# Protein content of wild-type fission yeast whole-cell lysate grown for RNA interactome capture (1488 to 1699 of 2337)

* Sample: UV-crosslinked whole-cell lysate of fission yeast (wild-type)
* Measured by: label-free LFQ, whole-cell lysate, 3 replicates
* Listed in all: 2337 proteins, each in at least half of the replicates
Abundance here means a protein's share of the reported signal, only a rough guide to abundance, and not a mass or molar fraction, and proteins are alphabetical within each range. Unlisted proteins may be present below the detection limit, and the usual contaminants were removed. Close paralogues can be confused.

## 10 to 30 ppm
* aca1 N-acetyltransferase aca1
* ade9 C-1-tetrahydrofolate synthase, mitochondrial
* adi1 Acireductone dioxygenase
* alf1 ATPase-like fidgetin
* alp4 Spindle pole body component alp4
* apl4 AP-1 complex subunit gamma-1
* apm1 AP-1 complex subunit mu-1
* ard1 N-terminal acetyltransferase A complex catalytic subunit ard1
* atg43 Mitophagy receptor atg43
* atp12 Protein atp12, mitochondrial
* atx1 Metal homeostasis factor atx1
* ayr1 NADPH-dependent 1-acyldihydroxyacetone phosphate reductase
* bfr2 Protein bfr2
* bpb1 Branchpoint-bridging protein
* cds1 Serine/threonine-protein kinase cds1
* cft1 Protein cft1
* cgi121 EKC/KEOPS complex subunit cgi121
* chr4 Chitin synthase regulatory factor 4
* cip1 RNA-binding post-transcriptional regulator cip1
* cnb1 Calcineurin subunit B
* cog1 Conserved oligomeric Golgi complex subunit 1
* coq11 Ubiquinone biosynthesis protein coq11, mitochondrial
* crd1 Cardiolipin synthase (CMP-forming) / mitochondrial hydrolase fusion protein
* cta3 Sodium/potassium exporting P-type ATPase cta3
* ctu2 Cytoplasmic tRNA 2-thiolation protein 2
* cwf17 Pre-mRNA-splicing factor cwf17
* cwf2 Pre-mRNA-splicing factor cwf2
* cwf4 Pre-mRNA-splicing factor cwf4
* dak2 Dihydroxyacetone kinase 2
* dis3 Exosome complex exonuclease dis3
* dom34 Protein dom34
* dph2 2-(3-amino-3-carboxypropyl)histidine synthase subunit 2
* elp2 Elongator complex protein 2
* enp2 Ribosome biogenesis protein enp2 homolog
* erb1 Ribosome biogenesis protein erb1
* erg12 Mevalonate kinase
* exo2 5'-3' exoribonuclease 1
* fcp1 RNA polymerase II subunit A C-terminal domain phosphatase
* fet5 GPN-loop GTPase 3
* fft3 ATP-dependent helicase fft3
* gal1 Galactokinase
* gar1 H/ACA ribonucleoprotein complex subunit gar1
* gid1 GID complex subunit 1
* gid7 GID complex subunit 7
* gld1 Glycerol dehydrogenase 1
* gma12 Alpha-1,2-galactosyltransferase
* grx2 Glutaredoxin-2
* gtp1 GTP-binding protein 1
* hat1 Histone acetyltransferase type B catalytic subunit
* hba1 Brefeldin A resistance protein
* hem14 Protoporphyrinogen oxidase
* hem3 Porphobilinogen deaminase
* hhp1 Casein kinase I homolog hhp1
* hse1 Class E vacuolar protein-sorting machinery protein hse1
* isd11 Protein isd11
* isp4 Sexual differentiation process protein isp4
* jac1 J-type co-chaperone jac1, mitochondrial
* kap109 Importin-alpha re-exporter
* lea1 U2 small nuclear ribonucleoprotein A'
* mac1 Membrane-anchored protein 1
* met6 Homoserine O-acetyltransferase
* mpc1 Probable mitochondrial pyruvate carrier 1
* mrpl17 Large ribosomal subunit protein mL46
* mrpl35 Large ribosomal subunit protein mL38
* mrpl7 Large ribosomal subunit protein uL5m
* mrps28 Small ribosomal subunit protein uS15m
* msp1 Dynamin-like GTPase msp1, mitochondrial
* mug143 Meiotically up-regulated gene 143 protein
* mug147 Meiotically up-regulated gene 147 protein
* mug35 Meiotically up-regulated gene 35 protein
* mug71 Diphthine--ammonia ligase
* mug89 Phospholipid-transporting ATPase accessory subunit mug89
* myo2 Myosin type-2 heavy chain 1
* nnt1 Protein N-terminal and lysine N-methyltransferase efm7
* nop16 Nucleolar protein 16
* npl4 Nuclear protein localization protein 4
* nup107 Nucleoporin nup107
* nup120 Nucleoporin nup120
* nup60 Nucleoporin nup60
* pam16 Mitochondrial import inner membrane translocase subunit tim16
* pca1 Metacaspase-1
* pch1 Cyclin pch1
* pct1 mRNA-capping enzyme subunit beta
* pex14 Peroxisomal membrane protein pex14
* pi038 Deoxyribonuclease Tat-D
* pla1 Poly(A) polymerase pla1
* pof9 F-box protein pof9
* ppk11 Serine/threonine-protein kinase ppk11
* ppk3 Protein kinase domain-containing protein ppk3
* ppp1 Pescadillo homolog
* prp10 U2 snRNP component prp10
* prp17 Pre-mRNA-processing factor 17
* prr1 Transcription factor prr1
* ptr1 E3 ubiquitin-protein ligase ptr1
* qcr8 Cytochrome b-c1 complex subunit 8
* rcl1 rRNA processing protein rcl1
* rdp1 Transcriptional activator protein rdp1
* rfc2 Replication factor C subunit 2
* rlc1 Myosin regulatory light chain 1
* rot1 Protein rot1
* rpc37 DNA-directed RNA polymerase III subunit rpc5
* rps403 Small ribosomal subunit protein eS4C
* rrg1 Protein-lysine N-methyltransferase rrg1
* rrp43 Exosome complex component rrp43
* rsc58 Chromatin structure-remodeling complex subunit rsc58
* rsm25 Small ribosomal subunit protein mS23
* rsm7 Small ribosomal subunit protein uS7m
* sco1 Protein sco1
* sds21 Serine/threonine-protein phosphatase PP1-2
* sec22 Protein transport protein sec22
* sec232 Protein transport protein sec23-2
* sec66 Translocation protein sec66
* sed5 Integral membrane protein sed5
* sft1 Protein transport protein sft1
* sgm1 Protein sgm1
* smd3 Small nuclear ribonucleoprotein Sm D3
* snx3 Sorting nexin-3
* SPAC10F6.08c HMG box-containing protein C10F6.08c
* SPAC11D3.18c Uncharacterized transporter C11D3.18C
* SPAC13F5.05 Thioredoxin domain-containing protein C13F5.05, mitochondrial
* SPAC13G7.12c Choline kinase
* SPAC144.17c Putative 6-phosphofructo-2-kinase/fructose-2,6-bisphosphatase C144.17c
* SPAC167.05 Uncharacterized protein C167.05
* SPAC17A5.08 Uncharacterized membrane protein C17A5.08
* SPAC17C9.06 SAM50-like protein SPAC17C9.06
* SPAC19B12.01 TPR repeat-containing protein C19B12.01
* SPAC222.17 Uncharacterized protein C222.17
* SPAC23D3.17 Uncharacterized protein C23D3.17
* SPAC25B8.08 Dilute domain-containing protein SPAC25B8.08
* SPAC27F1.06c Probable peptidyl-prolyl cis-trans isomerase C27F1.06c
* SPAC3H1.05 Probable CAAX prenyl protease 1
* SPAC4D7.04c Dehydrodolichyl diphosphate synthase complex subunit SPAC4D7.04c
* SPAC5H10.12c Uncharacterized protein C5H10.12c
* SPAC644.13c Protein YIP4
* SPAC688.07c Uncharacterized protein C688.07c
* SPAC6F6.11c Putative pyridoxal kinase C6F6.11c
* SPAC806.06c Nicotinamide/nicotinic acid mononucleotide adenylyltransferase
* SPAC8C9.11 Uncharacterized bolA-like protein C8C9.11
* SPAC8C9.12c Uncharacterized mitochondrial carrier C8C9.12c
* SPAC8E11.05c Uncharacterized protein C8E11.05c
* SPAP8A3.06 Splicing factor U2AF 23 kDa subunit
* SPAPB24D3.06c UPF0613 protein PB24D3.06c
* SPAPB2C8.01 Putative cell agglutination protein SPAPB2C8.01
* SPBC119.18 Uncharacterized protein C119.18
* SPBC11C11.10 tRNA pseudouridine synthase 4
* SPBC14F5.13c Alkaline phosphatase
* SPBC1604.12 Uncharacterized protein C1604.12
* SPBC16E9.10c Uncharacterized AAA domain-containing protein C16E9.10c
* SPBC1778.07 Carnosine N-methyltransferase
* SPBC1861.05 Pseudouridine-metabolizing bifunctional protein C1861.05
* SPBC19C2.10 Uncharacterized protein C19C2.10
* SPBC216.04c Uncharacterized protein C216.04c
* SPBC21B10.02 Uncharacterized protein C21B10.02
* SPBC21B10.07 Probable glycosidase C21B10.07
* SPBC29A3.16 Ribosome biogenesis regulatory protein homolog
* SPBC2A9.02 Uncharacterized protein C2A9.02
* SPBC31F10.16 Uncharacterized protein C31F10.16
* SPBC354.04 Uncharacterized protein C354.04
* SPBC36.03c Uncharacterized transporter C36.03c
* SPBC3B8.09 Uncharacterized protein C3B8.09
* SPBC56F2.08c Pumilio domain-containing protein C56F2.08c
* SPBC651.09c RNA polymerase-associated protein C651.09c
* SPBC800.11 Uncharacterized protein C800.11
* SPBC83.10 UPF0620 protein C83.10
* SPBC902.04 Uncharacterized RNA-binding protein C902.04
* SPBP8B7.17c Putative hydroxymethylpyrimidine/phosphomethylpyrimidine kinase 1
* SPBP8B7.31 HAD-like hydrolase superfamily protein P8B7.31
* SPCC1322.09 Maintenance of telomere capping protein 1
* SPCC1393.09c RWD domain-containing protein C1393.09c
* SPCC1393.12 Uncharacterized protein C1393.12
* SPCC1442.05c Uncharacterized protein C1442.05c
* SPCC24B10.10c Uncharacterized AAA domain-containing protein C24B10.10c
* SPCC417.16 NADH dehydrogenase [ubiquinone] 1 alpha subcomplex subunit 4 homolog
* SPCC550.15c Cytoplasmic 60S subunit biogenesis factor SPCC550.15c
* SPCC613.03 Uncharacterized calcium-binding protein C613.03
* SPCC70.05c Probable serine/threonine-protein kinase C70.05c
* SPCC736.07c Uncharacterized protein C736.07c
* spe1 Ornithine decarboxylase
* spe2 S-adenosylmethionine decarboxylase proenzyme
* spm1 Mitogen-activated protein kinase spm1
* spn2 Septin homolog spn2
* ssb2 Replication factor A protein 2
* stg1 Transgelin
* str1 Siderophore iron transporter 1
* sts5 Protein sts5
* sua5 Threonylcarbamoyl-AMP synthase
* tae1 Alpha N-terminal protein methyltransferase 1
* taf4 Transcription initiation factor TFIID subunit 4
* taf6 SAGA complex/transcription factor TFIID complex subunit Taf6
* taf73 Transcription initiation factor TFIID subunit taf73
* tfg2 Transcription initiation factor IIF subunit beta
* tim23 Mitochondrial import inner membrane translocase subunit tim23
* top1 DNA topoisomerase 1
* trm1 tRNA (guanine(26)-N(2))-dimethyltransferase
* trm4a Multisite-specific tRNA:(cytosine-C(5))-methyltransferase trm4a
* trm9 tRNA (carboxymethyluridine(34)-5-O)-methyltransferase
* trx2 Thioredoxin-2, mitochondrial
* tsc1 Tuberous sclerosis 1 protein homolog
* tsf1 Elongation factor Ts, mitochondrial
* tsr3 18S rRNA aminocarboxypropyltransferase
* ubx2 UBX domain-containing protein 2
* ufd1 Ubiquitin fusion degradation protein 1
* uso1 Intracellular protein transport protein uso1
* usp106 U1 snRNP-associated protein usp106
* vht1 Vitamin H transporter 1
* vps35 Vacuolar protein sorting-associated protein 35
* vps45 Vacuolar protein sorting-associated protein 45
* vps901 Vacuolar protein sorting-associated protein vps901
* wis1 Protein kinase wis1
* ymc1 Glutamate/glycine mitochondrial carrier ymc1
* yml6 Large ribosomal subunit protein uL4m
* zng1 Zinc-regulated GTPase metalloprotein activator 1